BV898_01218 – CAP domain-containing protein in Hypsibius exemplaris

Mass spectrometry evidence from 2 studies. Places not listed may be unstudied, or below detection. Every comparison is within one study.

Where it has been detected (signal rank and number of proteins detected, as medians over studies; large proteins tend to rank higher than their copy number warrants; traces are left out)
* whole organism; #880 of 2700 (1 study)
* whole body; #1100 of 2000 (1 study)

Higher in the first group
* 500 Gy gamma irradiation with 18 h recovery vs untreated, in whole adult Hypsibius exemplaris tardigrades: 2.4-fold (n=3)